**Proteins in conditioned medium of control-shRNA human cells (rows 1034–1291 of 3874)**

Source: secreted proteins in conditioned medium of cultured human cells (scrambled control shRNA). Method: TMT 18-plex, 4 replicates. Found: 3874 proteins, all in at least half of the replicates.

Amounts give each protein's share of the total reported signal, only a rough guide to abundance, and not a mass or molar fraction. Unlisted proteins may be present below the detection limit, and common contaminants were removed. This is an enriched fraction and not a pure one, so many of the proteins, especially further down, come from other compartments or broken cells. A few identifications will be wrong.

1034. PLAUR [Q03405]; 100 ppm, annotated in: cell membrane and cell projection
1035. ECHS1 [P30084]; 100 ppm, annotated in: mitochondrion
1036. PAFAH1B3 [Q15102]; 100 ppm, annotated in: cytoplasm
1037. DBN1 [Q16643]; 100 ppm, annotated in: cytoplasm and cell projection
1038. ESD [P10768]; 100 ppm, annotated in: cytoplasm and cytoplasmic vesicle
1039. CS [O75390]; 100 ppm, annotated in: mitochondrion
1040. NIT2 [Q9NQR4]; 100 ppm, annotated in: cytoplasm
1041. XPO7 [Q9UIA9]; 100 ppm, annotated in: cytoplasm and nucleus
1042. CNN2 [Q99439]; 100 ppm
1043. DCPS [Q96C86]; 100 ppm, annotated in: cytoplasm and nucleus
1044. MINPP1 [Q9UNW1]; 100 ppm, annotated in: endoplasmic reticulum and secreted
1045. GFPT2 [O94808]; 100 ppm
1046. PFDN1 [O60925]; 100 ppm
1047. RTCB [Q9Y3I0]; 100 ppm, annotated in: nucleus and cytoplasm
1048. ATP5F1A [P25705]; 100 ppm, annotated in: mitochondrion and cell membrane
1049. SNRPGP15 [A8MWD9]; 100 ppm, annotated in: nucleus
1050. PTPRG [P23470]; 100 ppm, annotated in: membrane
1051. PRPSAP2 [O60256]; 99 ppm
1052. PLXNB2 [O15031]; 99 ppm, annotated in: cell membrane
1053. GRHPR [Q9UBQ7]; 99 ppm
1054. HEBP2 [Q9Y5Z4]; 98 ppm, annotated in: cytoplasm and mitochondrion
1055. UFM1 [P61960]; 98 ppm, annotated in: nucleus and cytoplasm
1056. SNRPA [P09012]; 98 ppm, annotated in: nucleus
1057. RPS14 [P62263]; 98 ppm, annotated in: cytoplasm and nucleus
1058. ATP6V1B2 [P21281]; 98 ppm, annotated in: apical cell membrane and melanosome
1059. LSM7 [Q9UK45]; 97 ppm, annotated in: nucleus
1060. TP53I3 [Q53FA7]; 97 ppm
1061. SEC22B [O75396]; 97 ppm, annotated in: endoplasmic reticulum and Golgi
1062. HAGH [Q16775]; 96 ppm, annotated in: mitochondrion and cytoplasm
1063. RANBP2 [P49792]; 96 ppm, annotated in: nucleus and nuclear pore complex
1064. MAP2K1 [Q02750]; 96 ppm, annotated in: cytoplasm and cytoskeleton
1065. LTBP4 [Q8N2S1]; 96 ppm, annotated in: secreted and extracellular space
1066. MANF [P55145]; 96 ppm, annotated in: secreted and endoplasmic reticulum
1067. NAP1L4 [Q99733]; 96 ppm, annotated in: nucleus and cytoplasm
1068. FST [P19883]; 96 ppm, annotated in: secreted and nucleus
1069. VPS29 [Q9UBQ0]; 96 ppm, annotated in: cytoplasm and membrane
1070. GRB2 [P62993]; 95 ppm, annotated in: nucleus and cytoplasm
1071. CARM1 [Q86X55]; 95 ppm, annotated in: nucleus and cytoplasm
1072. AASDHPPT [Q9NRN7]; 95 ppm, annotated in: cytoplasm and cytosol
1073. ICAM1 [P05362]; 95 ppm, annotated in: membrane
1074. DST [Q03001]; 95 ppm, annotated in: cytoplasm and cytoskeleton
1075. EML2 [O95834]; 95 ppm, annotated in: cytoplasm and cytoskeleton
1076. RPL14 [P50914]; 95 ppm, annotated in: cytoplasm
1077. CDH11 [P55287]; 94 ppm, annotated in: cell membrane
1078. IFI35 [P80217]; 94 ppm, annotated in: cytoplasm and nucleus
1079. SMC3 [Q9UQE7]; 94 ppm, annotated in: nucleus and chromosome
1080. VEGFC [P49767]; 94 ppm, annotated in: secreted
1081. PSMD14 [O00487]; 94 ppm
1082. DCTN3 [O75935]; 94 ppm, annotated in: cytoplasm and cytoskeleton
1083. RPS23 [P62266]; 94 ppm, annotated in: cytoplasm and cytosol
1084. QNG1 [Q5T6V5]; 94 ppm
1085. PFKL [P17858]; 94 ppm, annotated in: cytoplasm
1086. CANX [P27824]; 94 ppm, annotated in: endoplasmic reticulum and mitochondrion
1087. TXLNA [P40222]; 93 ppm
1088. ATOX1 [O00244]; 93 ppm
1089. FARSB [Q9NSD9]; 93 ppm, annotated in: cytoplasm
1090. ETFA [P13804]; 93 ppm, annotated in: mitochondrion
1091. SUMO2 [P61956]; 93 ppm, annotated in: nucleus and pml body
1092. CLN5 [O75503]; 93 ppm, annotated in: lysosome and membrane
1093. ACOT1 [Q86TX2]; 93 ppm, annotated in: cytoplasm and cytosol
1094. PPT1 [P50897]; 93 ppm, annotated in: lysosome and secreted
1095. PDIA6 [Q15084]; 92 ppm, annotated in: endoplasmic reticulum and cell membrane
1096. CPA4 [Q9UI42]; 92 ppm, annotated in: secreted
1097. AIP [O00170]; 92 ppm, annotated in: cytoplasm
1098. PPWD1 [Q96BP3]; 91 ppm, annotated in: nucleus
1099. RSL1D1 [O76021]; 91 ppm, annotated in: nucleus and nucleolus
1100. ECPAS [Q5VYK3]; 91 ppm, annotated in: endoplasmic reticulum and endosome
1101. RTRAF [Q9Y224]; 91 ppm, annotated in: nucleus and cytoplasm
1102. RAB14 [P61106]; 91 ppm, annotated in: recycling endosome and early endosome membrane
1103. IPO4 [Q8TEX9]; 90 ppm, annotated in: cytoplasm and nucleus
1104. DCTN2 [Q13561]; 90 ppm, annotated in: cytoplasm and cytoskeleton
1105. ACAT2 [Q9BWD1]; 90 ppm, annotated in: cytoplasm and cytosol
1106. DYNLL2 [Q96FJ2]; 90 ppm, annotated in: cytoplasm and cytoskeleton
1107. DNAJA1 [P31689]; 90 ppm, annotated in: membrane and cytoplasm
1108. PLAA [Q9Y263]; 89 ppm, annotated in: nucleus and cytoplasm
1109. PPID [Q08752]; 89 ppm, annotated in: cytoplasm and nucleus
1110. CPS1 [P31327]; 89 ppm, annotated in: mitochondrion and nucleus
1111. PRRC2C [Q9Y520]; 89 ppm, annotated in: cytoplasm and stress granule
1112. MYOF [Q9NZM1]; 88 ppm, annotated in: cell membrane and nucleus
1113. UFD1 [Q92890]; 88 ppm, annotated in: nucleus and cytoplasm
1114. SERPINA2 [P20848]; 88 ppm, annotated in: endoplasmic reticulum
1115. CHMP3 [Q9Y3E7]; 87 ppm, annotated in: cytoplasm and cytosol
1116. G3BP2 [Q9UN86]; 87 ppm, annotated in: cytoplasm and stress granule
1117. ARPC5 [O15511]; 87 ppm, annotated in: cytoplasm and cytoskeleton
1118. IST1 [P53990]; 87 ppm, annotated in: cytoplasmic vesicle and cytoplasm
1119. GALNT10 [Q86SR1]; 87 ppm, annotated in: Golgi
1120. CPPED1 [Q9BRF8]; 87 ppm, annotated in: cytoplasm
1121. ACAA2 [P42765]; 87 ppm, annotated in: mitochondrion
1122. CDK2 [P24941]; 87 ppm, annotated in: cytoplasm and cytoskeleton
1123. MTHFD1L [Q6UB35]; 86 ppm, annotated in: mitochondrion
1124. SEMA4B [Q9NPR2]; 86 ppm, annotated in: membrane
1125. LAMB3 [Q13751]; 86 ppm, annotated in: secreted and extracellular space
1126. CLIP1 [P30622]; 86 ppm, annotated in: cytoplasm and cytoskeleton
1127. SERPINI1 [Q99574]; 86 ppm, annotated in: secreted and cytoplasmic vesicle
1128. ANGPTL2 [Q9UKU9]; 86 ppm, annotated in: secreted
1129. RAC1 [P63000]; 86 ppm, annotated in: cell membrane and melanosome
1130. VASP [P50552]; 86 ppm, annotated in: cytoplasm and cytoskeleton
1131. MACROH2A1 [O75367]; 86 ppm, annotated in: nucleus and chromosome
1132. SMC4 [Q9NTJ3]; 86 ppm, annotated in: nucleus and cytoplasm
1133. FLII [Q13045]; 86 ppm, annotated in: nucleus and cytoplasm
1134. DTD1 [Q8TEA8]; 86 ppm, annotated in: nucleus and cytoplasm
1135. PURA [Q00577]; 86 ppm, annotated in: nucleus
1136. ERH [P84090]; 86 ppm, annotated in: nucleus
1137. PTK2 [Q05397]; 85 ppm, annotated in: cell junction and focal adhesion
1138. EML4 [Q9HC35]; 85 ppm, annotated in: cytoplasm and cytoskeleton
1139. DPP7 [Q9UHL4]; 85 ppm, annotated in: lysosome and cytoplasmic vesicle
1140. CTPS1 [P17812]; 84 ppm, annotated in: cytoplasm and cytosol
1141. SNX3 [O60493]; 84 ppm, annotated in: early endosome and cytoplasmic vesicle
1142. GNAI3 [P08754]; 84 ppm, annotated in: cytoplasm and cell membrane
1143. PHPT1 [Q9NRX4]; 84 ppm, annotated in: cytoplasm
1144. MAP1S [Q66K74]; 84 ppm, annotated in: nucleus and cytoplasm
1145. MFGE8 [Q08431]; 84 ppm, annotated in: membrane and secreted
1146. RCC1 [P18754]; 84 ppm, annotated in: nucleus and chromosome
1147. RPL18A [Q02543]; 84 ppm, annotated in: cytoplasm
1148. GNAI2 [P04899]; 84 ppm, annotated in: cytoplasm and cytoskeleton
1149. CXCL8 [P10145]; 84 ppm, annotated in: secreted
1150. PPIH [O43447]; 83 ppm, annotated in: nucleus and cytoplasm
1151. RAB6A [P20340]; 83 ppm, annotated in: Golgi and cytoplasmic vesicle
1152. PRPF8 [Q6P2Q9]; 83 ppm, annotated in: nucleus
1153. MXRA8 [Q9BRK3]; 83 ppm, annotated in: cell membrane and cell junction
1154. ROBO4 [Q8WZ75]; 83 ppm
1155. S100A2 [P29034]; 83 ppm
1156. TTC1 [Q99614]; 82 ppm
1157. GNAI1 [P63096]; 82 ppm, annotated in: nucleus and cytoplasm
1158. THYN1 [Q9P016]; 82 ppm, annotated in: nucleus
1159. HAT1 [O14929]; 82 ppm, annotated in: nucleus and mitochondrion
1160. CUL3 [Q13618]; 82 ppm, annotated in: nucleus and Golgi
1161. TMPO [P42166]; 81 ppm, annotated in: nucleus and chromosome
1162. XPOT [O43592]; 81 ppm, annotated in: nucleus and cytoplasm
1163. SEPTIN8 [Q92599]; 81 ppm, annotated in: cytoplasm and cytoskeleton
1164. PFDN6 [O15212]; 81 ppm
1165. CALD1 [Q05682]; 81 ppm, annotated in: cytoplasm and cytoskeleton
1166. LZIC [Q8WZA0]; 80 ppm
1167. CDH4 [P55283]; 80 ppm, annotated in: cell membrane
1168. SORD [Q00796]; 80 ppm, annotated in: mitochondrion and cell projection
1169. CLUH [O75153]; 80 ppm, annotated in: cytoplasm and cytoplasmic granule
1170. PIN4 [Q9Y237]; 80 ppm, annotated in: nucleus and nucleolus
1171. PBDC1 [Q9BVG4]; 80 ppm
1172. HNRNPF [P52597]; 80 ppm, annotated in: nucleus and nucleoplasm
1173. OXSR1 [O95747]; 80 ppm, annotated in: cytoplasm
1174. GAA [P10253]; 79 ppm, annotated in: lysosome
1175. IGFBP3 [P17936]; 79 ppm, annotated in: secreted and nucleus
1176. MCM6 [Q14566]; 79 ppm, annotated in: nucleus and chromosome
1177. EPB41L2 [O43491]; 79 ppm, annotated in: cytoplasm and cytoskeleton
1178. ROBO1 [Q9Y6N7]; 79 ppm, annotated in: cell membrane and cell projection
1179. ZNF185 [O15231]; 79 ppm, annotated in: cytoplasm and cytoskeleton
1180. EXOSC2 [Q13868]; 79 ppm, annotated in: cytoplasm and nucleus
1181. REXO2 [Q9Y3B8]; 79 ppm, annotated in: mitochondrion and cytoplasm
1182. ITM2B [Q9Y287]; 78 ppm, annotated in: Golgi and cell membrane
1183. LYAR [Q9NX58]; 78 ppm, annotated in: nucleus and nucleolus
1184. GLA [P06280]; 78 ppm, annotated in: lysosome
1185. LAMB1 [P07942]; 78 ppm, annotated in: secreted and extracellular space
1186. TUFM [P49411]; 78 ppm, annotated in: mitochondrion
1187. EPHB2 [P29323]; 78 ppm, annotated in: cell membrane and cell projection
1188. VRK1 [Q99986]; 78 ppm, annotated in: nucleus and cytoplasm
1189. GALM [Q96C23]; 78 ppm, annotated in: cytoplasm
1190. ALYREF [Q86V81]; 77 ppm, annotated in: nucleus and cytoplasm
1191. KYNU [Q16719]; 77 ppm, annotated in: cytoplasm and cytosol
1192. TIMP3 [P35625]; 77 ppm, annotated in: secreted and extracellular space
1193. CHST14 [Q8NCH0]; 77 ppm, annotated in: Golgi
1194. HMBS [P08397]; 77 ppm, annotated in: cytoplasm and cytosol
1195. EDIL3 [O43854]; 77 ppm, annotated in: secreted
1196. PAPSS2 [O95340]; 77 ppm
1197. MESD [Q14696]; 77 ppm, annotated in: endoplasmic reticulum
1198. DCUN1D1 [Q96GG9]; 77 ppm, annotated in: nucleus and cytoplasm
1199. ACP1 [P24666]; 77 ppm, annotated in: cytoplasm
1200. FAT1 [Q14517]; 76 ppm, annotated in: cell membrane and nucleus
1201. DYNLL1 [P63167]; 76 ppm, annotated in: cytoplasm and cytoskeleton
1202. RPA3 [P35244]; 76 ppm, annotated in: nucleus
1203. ST13 [P50502]; 76 ppm, annotated in: cytoplasm
1204. CD2AP [Q9Y5K6]; 76 ppm, annotated in: cytoplasm and cytoskeleton
1205. PPP2R2A [P63151]; 76 ppm
1206. SGSH [P51688]; 75 ppm, annotated in: lysosome
1207. CD63 [P08962]; 75 ppm, annotated in: cell membrane and lysosome
1208. RPL29 [P47914]; 75 ppm, annotated in: cytoplasm
1209. BCCIP [Q9P287]; 75 ppm, annotated in: nucleus and cytoplasm
1210. FXR2 [P51116]; 75 ppm, annotated in: cytoplasm and cytoplasmic ribonucleoprotein granule
1211. SRSF4 [Q08170]; 75 ppm, annotated in: nucleus
1212. TBCD [Q9BTW9]; 75 ppm, annotated in: cell junction and tight junction
1213. RPL9 [P32969]; 75 ppm, annotated in: cytoplasm
1214. HNRNPH1 [P31943]; 74 ppm, annotated in: nucleus and nucleoplasm
1215. DCK [P27707]; 74 ppm, annotated in: nucleus
1216. SLC1A5 [Q15758]; 74 ppm, annotated in: cell membrane and melanosome
1217. ADAM9 [Q13443]; 74 ppm, annotated in: cell membrane and secreted
1218. NECTIN2 [Q92692]; 74 ppm, annotated in: cell membrane
1219. DRG1 [Q9Y295]; 74 ppm, annotated in: nucleus and cytoplasm
1220. UBXN1 [Q04323]; 74 ppm, annotated in: cytoplasm
1221. NHERF2 [Q15599]; 74 ppm, annotated in: endomembrane system and nucleus
1222. MOB1A [Q9H8S9]; 74 ppm
1223. HLA-H [P01893]; 74 ppm, annotated in: cell membrane
1224. EIF3K [Q9UBQ5]; 73 ppm, annotated in: nucleus and cytoplasm
1225. UBE2M [P61081]; 73 ppm
1226. DIS3 [Q9Y2L1]; 73 ppm, annotated in: cytoplasm and nucleus
1227. RPL7A [P62424]; 73 ppm, annotated in: cytoplasm
1228. ATXN10 [Q9UBB4]; 73 ppm, annotated in: cytoplasm and perinuclear region
1229. MAP2K2 [P36507]; 73 ppm, annotated in: cytoplasm and membrane
1230. NQO2 [P16083]; 73 ppm, annotated in: cytoplasm
1231. LSM2 [Q9Y333]; 73 ppm, annotated in: nucleus
1232. PPP1R18 [Q6NYC8]; 73 ppm, annotated in: cytoplasm and cytoskeleton
1233. GEMIN5 [Q8TEQ6]; 72 ppm, annotated in: nucleus and nucleoplasm
1234. CHST11 [Q9NPF2]; 72 ppm, annotated in: Golgi
1235. ACTR1B [P42025]; 72 ppm, annotated in: cytoplasm and cytoskeleton
1236. SUMO3 [P55854]; 72 ppm, annotated in: cytoplasm and nucleus
1237. QPCT [Q16769]; 72 ppm, annotated in: secreted
1238. GNAS [P63092]; 72 ppm, annotated in: cell membrane
1239. CIAPIN1 [Q6FI81]; 72 ppm, annotated in: cytoplasm and nucleus
1240. U2AF1 [Q01081]; 72 ppm, annotated in: nucleus
1241. GNPNAT1 [Q96EK6]; 72 ppm, annotated in: Golgi and endosome membrane
1242. CDA [P32320]; 72 ppm
1243. GCLM [P48507]; 72 ppm
1244. ACTL6A [O96019]; 72 ppm, annotated in: nucleus
1245. ACO2 [Q99798]; 71 ppm, annotated in: mitochondrion
1246. WASL [O00401]; 71 ppm, annotated in: cytoplasm and cytoskeleton
1247. USP7 [Q93009]; 71 ppm, annotated in: nucleus and cytoplasm
1248. WDHD1 [O75717]; 71 ppm, annotated in: nucleus and nucleoplasm
1249. PGM2L1 [Q6PCE3]; 71 ppm, annotated in: cytoplasm and cytosol
1250. PARVA [Q9NVD7]; 71 ppm, annotated in: cell junction and focal adhesion
1251. PPT2 [Q9UMR5]; 71 ppm, annotated in: lysosome
1252. LSM6 [P62312]; 71 ppm, annotated in: cytoplasm and nucleus
1253. SNX2 [O60749]; 70 ppm, annotated in: early endosome membrane and cell projection
1254. DNPEP [Q9ULA0]; 70 ppm, annotated in: cytoplasm
1255. RUVBL1 [Q9Y265]; 70 ppm, annotated in: nucleus and nucleoplasm
1256. SRP14 [P37108]; 70 ppm, annotated in: cytoplasm
1257. DYNC1I2 [Q13409]; 70 ppm, annotated in: cytoplasm and cytoskeleton
1258. RBM3 [P98179]; 70 ppm, annotated in: nucleus and cytoplasm
1259. RPL13A [P40429]; 70 ppm, annotated in: cytoplasm
1260. NAE1 [Q13564]; 70 ppm, annotated in: cell membrane
1261. PSMD4 [P55036]; 70 ppm
1262. LRRC59 [Q96AG4]; 70 ppm, annotated in: microsome membrane and endoplasmic reticulum
1263. IFI16 [Q16666]; 70 ppm, annotated in: nucleus and cytoplasm
1264. CPNE1 [Q99829]; 69 ppm, annotated in: nucleus and cytoplasm
1265. ACTR3B [Q9P1U1]; 69 ppm, annotated in: cytoplasm and cytoskeleton
1266. PODXL [O00592]; 69 ppm, annotated in: apical cell membrane and cell projection
1267. ARRB1 [P49407]; 69 ppm, annotated in: cytoplasm and nucleus
1268. FERMT1 [Q9BQL6]; 69 ppm, annotated in: cytoplasm and cytoskeleton
1269. TCERG1 [O14776]; 69 ppm, annotated in: nucleus
1270. CIAO1 [O76071]; 68 ppm, annotated in: cytoplasm
1271. ACTR1A [P61163]; 68 ppm, annotated in: cytoplasm and cytoskeleton
1272. DBI [P07108]; 68 ppm, annotated in: endoplasmic reticulum and Golgi
1273. PCBD1 [P61457]; 68 ppm, annotated in: cytoplasm and nucleus
1274. RGMB [Q6NW40]; 68 ppm, annotated in: cell membrane and membrane raft
1275. TGFB1 [P01137]; 67 ppm, annotated in: secreted and extracellular space
1276. MAT1A [Q00266]; 67 ppm
1277. CNP [P09543]; 67 ppm, annotated in: membrane and melanosome
1278. TMSB10 [P63313]; 67 ppm, annotated in: cytoplasm and cytoskeleton
1279. RPL11 [P62913]; 67 ppm, annotated in: nucleus and nucleolus
1280. TERF2IP [Q9NYB0]; 67 ppm, annotated in: nucleus and cytoplasm
1281. HSD17B4 [P51659]; 67 ppm, annotated in: peroxisome
1282. SSBP1 [Q04837]; 67 ppm, annotated in: mitochondrion
1283. PSPH [P78330]; 67 ppm, annotated in: cytoplasm and cytosol
1284. RPL13 [P26373]; 67 ppm, annotated in: cytoplasm
1285. CCDC50 [Q8IVM0]; 67 ppm, annotated in: cytoplasm
1286. PTPA [Q15257]; 66 ppm, annotated in: cytoplasm and nucleus
1287. LSM3 [P62310]; 66 ppm, annotated in: nucleus
1288. PIN1 [Q13526]; 66 ppm, annotated in: nucleus and cytoplasm
1289. TSNAX [Q99598]; 66 ppm, annotated in: cytoplasm and perinuclear region
1290. AP1G1 [O43747]; 66 ppm, annotated in: Golgi and cytoplasmic vesicle
1291. TBCB [Q99426]; 66 ppm, annotated in: cytoplasm and cytoskeleton